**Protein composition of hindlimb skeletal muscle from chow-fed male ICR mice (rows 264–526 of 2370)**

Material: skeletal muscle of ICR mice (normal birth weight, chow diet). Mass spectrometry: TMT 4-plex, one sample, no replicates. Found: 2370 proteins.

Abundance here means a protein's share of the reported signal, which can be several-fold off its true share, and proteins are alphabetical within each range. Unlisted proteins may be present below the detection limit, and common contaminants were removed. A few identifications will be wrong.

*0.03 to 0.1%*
Aars1 (Alanine--tRNA ligase, cytoplasmic)
Abce1 (ATP-binding cassette sub-family E member 1)
Acacb (Acetyl-CoA carboxylase 2)
Acad9 (Complex I assembly factor ACAD9, mitochondrial)
Acly (ATP-citrate synthase)
Acp1 (Low molecular weight phosphotyrosine protein phosphatase)
Adh5 (Alcohol dehydrogenase class-3)
Afg3l2 (Mitochondrial inner membrane m-AAA protease component AFG3L2)
Agpat3 (1-acyl-sn-glycerol-3-phosphate acyltransferase gamma)
Ahcy (Adenosylhomocysteinase)
Aifm1 (Apoptosis-inducing factor 1, mitochondrial)
Ak3 (GTP:AMP phosphotransferase AK3, mitochondrial)
Akr1a1 (Aldo-keto reductase family 1 member A1)
Aldh2 (Aldehyde dehydrogenase, mitochondrial)
Anxa4 (Annexin A4)
Anxa7 (Annexin A7)
Aoc3 (Amine oxidase [copper-containing] 3)
Ap1b1 (AP-1 complex subunit beta-1)
Apool (MICOS complex subunit Mic27)
Aqp1 (Aquaporin-1)
Arhgdia (Rho GDP-dissociation inhibitor 1)
Atic (Bifunctional purine biosynthesis protein ATIC)
Atl2 (Atlastin-2)
Atp1a1 (Sodium/potassium-transporting ATPase subunit alpha-1)
Atp1b1 (Sodium/potassium-transporting ATPase subunit beta-1)
Atp2a2 (Sarcoplasmic/endoplasmic reticulum calcium ATPase 2)
Atp5f1d (ATP synthase F(1) complex subunit delta, mitochondrial)
Bcap31 (B-cell receptor-associated protein 31)
Bsg (Basigin)
Bzw2 (eIF5-mimic protein 1)
Cand2 (Cullin-associated NEDD8-dissociated protein 2)
Canx (Calnexin)
Capn3 (Calpain-3)
Capns1/Capns2 (Calpain small subunit 1)
Carnmt1 (Carnosine N-methyltransferase)
Cat (Catalase)
Cavin2 (Caveolae-associated protein 2)
Cct2 (T-complex protein 1 subunit beta)
Cct3 (T-complex protein 1 subunit gamma)
Cct4 (T-complex protein 1 subunit delta)
Cct5 (T-complex protein 1 subunit epsilon)
Cct6a (T-complex protein 1 subunit zeta)
Cct7 (T-complex protein 1 subunit eta)
Cd36 (Platelet glycoprotein 4)
Cdh13 (Cadherin-13)
Ces1c (Carboxylesterase 1C)
Ces1d (Carboxylesterase 1D)
Cmbl (Carboxymethylenebutenolidase homolog)
Col1a1 (Collagen alpha-1(I) chain)
Col1a2 (Collagen alpha-2(I) chain)
Col6a1 (Collagen alpha-1(VI) chain)
Col6a2 (Collagen alpha-2(VI) chain)
Cops3 (COP9 signalosome complex subunit 3)
Coq8a (Atypical kinase COQ8A, mitochondrial)
Cox5a (Cytochrome c oxidase subunit 5A, mitochondrial)
Cox6b1 (Cytochrome c oxidase subunit 6B1)
Cox6c (Cytochrome c oxidase subunit 6C)
Cryab (Alpha-crystallin B chain)
Csde1 (Cold shock domain-containing protein E1)
Cse1l (Exportin-2)
Ctsd (Cathepsin D)
Dbi (Acyl-CoA-binding protein)
Dcn (Decorin)
Ddx3y/D1Pas1 (ATP-dependent RNA helicase DDX3Y)
Decr1 (2,4-dienoyl-CoA reductase [(3E)-enoyl-CoA-producing], mitochondrial)
Dhdh (Trans-1,2-dihydrobenzene-1,2-diol dehydrogenase)
Diaph1 (Protein diaphanous homolog 1)
Dnaja2 (DnaJ homolog subfamily A member 2)
Dnm1l (Dynamin-1-like protein)
Dpysl2 (Dihydropyrimidinase-related protein 2)
Dtna (Dystrobrevin alpha)
Echs1 (Enoyl-CoA hydratase, mitochondrial)
Ecpas (Proteasome adapter and scaffold protein ECM29)
Eef1a1 (Elongation factor 1-alpha 1)
Ehd2 (EH domain-containing protein 2)
Eif5a/Eif5a2 (Eukaryotic translation initiation factor 5A-1)
Eml1 (Echinoderm microtubule-associated protein-like 1)
Farsb (Phenylalanine--tRNA ligase beta subunit)
Fga (Fibrinogen alpha chain)
Fgb (Fibrinogen beta chain)
Fhl3 (Four and a half LIM domains protein 3)
Fth1 (Ferritin heavy chain)
Ftl1 (Ferritin light chain 1)
Fundc2 (FUN14 domain-containing protein 2)
Gart (Trifunctional purine biosynthetic protein adenosine-3)
Gdi2 (Rab GDP dissociation inhibitor beta)
Glo1 (Lactoylglutathione lyase)
Glod4 (Glyoxalase domain-containing protein 4)
Gmpr (GMP reductase 1)
Gpcpd1 (Glycerophosphocholine phosphodiesterase GPCPD1)
Grhpr (Glyoxylate reductase/hydroxypyruvate reductase)
Gsta4 (Glutathione S-transferase A4)
Gstm2 (Glutathione S-transferase Mu 2)
Gstm5 (Glutathione S-transferase Mu 5)
Gsto1 (Glutathione S-transferase omega-1)
Gstp1/Gstp2 (Glutathione S-transferase P 1)
Gyg1 (Glycogenin-1)
H1-2 (Histone H1.2)
Hbb-b2 (Hemoglobin subunit beta-2)
Hdhd2 (Haloacid dehalogenase-like hydrolase domain-containing protein 2)
Hhatl (Protein-cysteine N-palmitoyltransferase HHAT-like protein)
Hnrnpa2b1 (Heterogeneous nuclear ribonucleoproteins A2/B1)
Hpx (Hemopexin)
Hspa1a/Hspa1b (Heat shock 70 kDa protein 1A)
Hspb1 (Heat shock protein beta-1)
Hspe1 (10 kDa heat shock protein, mitochondrial)
Hspg2 (Basement membrane-specific heparan sulfate proteoglycan core protein)
Iars1 (Isoleucine--tRNA ligase, cytoplasmic)
Idh1 (Isocitrate dehydrogenase [NADP] cytoplasmic)
Ipo5 (Importin-5)
Ivd (Isovaleryl-CoA dehydrogenase, mitochondrial)
Kng1 (Kininogen-1)
Lamb1 (Laminin subunit beta-1)
Lap3 (Cytosol aminopeptidase)
Letm1 (Mitochondrial proton/calcium exchanger protein)
Lgals1 (Galectin-1)
Lmcd1 (LIM and cysteine-rich domains protein 1)
Lmnb1 (Lamin-B1)
Lonp1 (Lon protease homolog, mitochondrial)
Me3 (NADP-dependent malic enzyme, mitochondrial)
Mlec (Malectin)
Mpi (Mannose-6-phosphate isomerase)
Mpst (3-mercaptopyruvate sulfurtransferase)
Msn (Moesin)
Mtco2 (Cytochrome c oxidase subunit 2)
Mthfd1 (C-1-tetrahydrofolate synthase, cytoplasmic)
Mug1/Mug2 (Murinoglobulin-1)
Mybph (Myosin-binding protein H)
Myh7 (Myosin-7)
Myl3 (Myosin light chain 3)
Myom3 (Myomesin-3)
Myot (Myotilin)
Myoz1 (Myozenin-1)
Nampt (Nicotinamide phosphoribosyltransferase)
Ndufa13 (NADH dehydrogenase [ubiquinone] 1 alpha subcomplex subunit 13)
Ndufa2 (NADH dehydrogenase [ubiquinone] 1 alpha subcomplex subunit 2)
Ndufa6 (NADH dehydrogenase [ubiquinone] 1 alpha subcomplex subunit 6)
Ndufb4 (NADH dehydrogenase [ubiquinone] 1 beta subcomplex subunit 4)
Ndufb5 (NADH dehydrogenase [ubiquinone] 1 beta subcomplex subunit 5, mitochondrial)
Ndufb8 (NADH dehydrogenase [ubiquinone] 1 beta subcomplex subunit 8, mitochondrial)
Ndufb9 (NADH dehydrogenase [ubiquinone] 1 beta subcomplex subunit 9)
Ndufs2 (NADH dehydrogenase [ubiquinone] iron-sulfur protein 2, mitochondrial)
Ndufs3 (NADH dehydrogenase [ubiquinone] iron-sulfur protein 3, mitochondrial)
Ndufs4 (NADH dehydrogenase [ubiquinone] iron-sulfur protein 4, mitochondrial)
Ndufs6 (NADH dehydrogenase [ubiquinone] iron-sulfur protein 6, mitochondrial)
Ndufs7 (NADH dehydrogenase [ubiquinone] iron-sulfur protein 7, mitochondrial)
Ndufs8 (NADH dehydrogenase [ubiquinone] iron-sulfur protein 8, mitochondrial)
Nid1 (Nidogen-1)
Nsfl1c (NSFL1 cofactor p47)
Nt5c3a (Cytosolic 5'-nucleotidase 3A)
Oat (Ornithine aminotransferase, mitochondrial)
Ola1 (Obg-like ATPase 1)
Opa1 (Dynamin-like GTPase OPA1, mitochondrial)
Osbp (Oxysterol-binding protein 1)
Oxsr1 (Serine/threonine-protein kinase OSR1)
Pa2g4 (Proliferation-associated protein 2G4)
Pccb (Propionyl-CoA carboxylase beta chain, mitochondrial)
Pcmt1 (Protein-L-isoaspartate(D-aspartate) O-methyltransferase)
Pdcd6ip (Programmed cell death 6-interacting protein)
Pdhx (Pyruvate dehydrogenase protein X component, mitochondrial)
Pdia3 (Protein disulfide-isomerase A3)
Pdia6 (Protein disulfide-isomerase A6)
Pdk4 ([Pyruvate dehydrogenase (acetyl-transferring)] kinase isozyme 4, mitochondrial)
Pdlim3 (PDZ and LIM domain protein 3)
Pdlim5 (PDZ and LIM domain protein 5)
Pdlim7 (PDZ and LIM domain protein 7)
Pdpr (Pyruvate dehydrogenase phosphatase regulatory subunit, mitochondrial)
Pfkfb1 (6-phosphofructo-2-kinase/fructose-2,6-bisphosphatase 1)
Pgp (Glycerol-3-phosphate phosphatase)
Phb1 (Prohibitin 1)
Phpt1 (14 kDa phosphohistidine phosphatase)
Plaa (Phospholipase A-2-activating protein)
Pmm2 (Phosphomannomutase 2)
Ppia (Peptidyl-prolyl cis-trans isomerase A)
Ppid (Peptidyl-prolyl cis-trans isomerase D)
Ppp5c (Serine/threonine-protein phosphatase 5)
Prdx3 (Thioredoxin-dependent peroxide reductase, mitochondrial)
Prdx5 (Peroxiredoxin-5, mitochondrial)
Prdx6 (Peroxiredoxin-6)
Prelp (Prolargin)
Prx (Periaxin)
Psma1 (Proteasome subunit alpha type-1)
Psma3 (Proteasome subunit alpha type-3)
Psma4 (Proteasome subunit alpha type-4)
Psma7 (Proteasome subunit alpha type-7)
Psmb5 (Proteasome subunit beta type-5)
Psmc1 (26S proteasome regulatory subunit 4)
Psmc4 (26S proteasome regulatory subunit 6B)
Psmc5 (26S proteasome regulatory subunit 8)
Psmd1 (26S proteasome non-ATPase regulatory subunit 1)
Psmd11 (26S proteasome non-ATPase regulatory subunit 11)
Psmd12 (26S proteasome non-ATPase regulatory subunit 12)
Psmd3 (26S proteasome non-ATPase regulatory subunit 3)
Psmd6 (26S proteasome non-ATPase regulatory subunit 6)
Qdpr (Dihydropteridine reductase)
Rab10 (Ras-related protein Rab-10)
Rab1a (Ras-related protein Rab-1A)
Rack1 (Small ribosomal subunit protein RACK1)
Rad23a (UV excision repair protein RAD23 homolog A)
Rad23b (UV excision repair protein RAD23 homolog B)
Ran (GTP-binding nuclear protein Ran)
Rars1 (Arginine--tRNA ligase, cytoplasmic)
Rpl13a (Large ribosomal subunit protein uL13)
Rpl23a (Large ribosomal subunit protein uL23)
Rpl26 (Large ribosomal subunit protein uL24)
Rpl35a (Large ribosomal subunit protein eL33)
Rpl5 (Large ribosomal subunit protein uL18)
Rpl6 (Large ribosomal subunit protein eL6)
Rpl7 (Large ribosomal subunit protein uL30)
Rpl7a (Large ribosomal subunit protein eL8)
Rpl8 (Large ribosomal subunit protein uL2)
Rps19 (Small ribosomal subunit protein eS19)
Rps9 (Small ribosomal subunit protein uS4)
Rtn2 (Reticulon-2)
Rtn4 (Reticulon-4)
S100a6 (Protein S100-A6)
Sacm1l (Phosphatidylinositol-3-phosphatase SAC1)
Samm50 (Sorting and assembly machinery component 50 homolog)
Sar1b (Small COPII coat GTPase SAR1B)
Sars1 (Serine--tRNA ligase, cytoplasmic)
Sbp (Prostatic spermine-binding protein)
Scp2 (Sterol carrier protein 2)
Slc16a3 (Monocarboxylate transporter 4)
Slc25a11 (Mitochondrial 2-oxoglutarate/malate carrier protein)
Sms (Spermine synthase)
Smtnl2 (Smoothelin-like protein 2)
Snta1 (Alpha-1-syntrophin)
Spr (Sepiapterin reductase)
Stbd1 (Starch-binding domain-containing protein 1)
Suclg1 (Succinate--CoA ligase [ADP/GDP-forming] subunit alpha, mitochondrial)
Suclg2 (Succinate--CoA ligase [GDP-forming] subunit beta, mitochondrial)
Synpo2 (Synaptopodin-2)
Sypl2 (Synaptophysin-like protein 2)
Taldo1 (Transaldolase)
Tecr (Very-long-chain enoyl-CoA reductase)
Thop1 (Thimet oligopeptidase)
Tkt (Transketolase)
Tmem109 (Voltage-gated monoatomic cation channel TMEM109)
Tnnt3 (Troponin T, fast skeletal muscle)
Tpm2 (Tropomyosin beta chain)
Tpm3 (Tropomyosin alpha-3 chain)
Tpt1 (Translationally-controlled tumor protein)
Trap1 (Heat shock protein 75 kDa, mitochondrial)
Ttr (Transthyretin)
Tufm (Elongation factor Tu, mitochondrial)
Txn (Thioredoxin)
Txnrd1 (Thioredoxin reductase 1, cytoplasmic)
Ube2n (Ubiquitin-conjugating enzyme E2 N)
Ube2v2 (Ubiquitin-conjugating enzyme E2 variant 2)
Uggt1 (UDP-glucose:glycoprotein glucosyltransferase 1)
Uqcrb (Cytochrome b-c1 complex subunit 7)
Uqcrq (Cytochrome b-c1 complex subunit 8)
Uso1 (General vesicular transport factor p115)
Usp14 (Ubiquitin carboxyl-terminal hydrolase 14)
Usp9x (Ubiquitin carboxyl-terminal hydrolase 9X)
Vapa (Vesicle-associated membrane protein-associated protein A)
Vapb (Vesicle-associated membrane protein-associated protein B)
Vars1 (Valine--tRNA ligase)
Vwa8 (von Willebrand factor A domain-containing protein 8)
Wars1 (Tryptophan--tRNA ligase, cytoplasmic)
Yars1 (Tyrosine--tRNA ligase, cytoplasmic)
Ywhag (14-3-3 protein gamma)
Ywhaz (14-3-3 protein zeta/delta)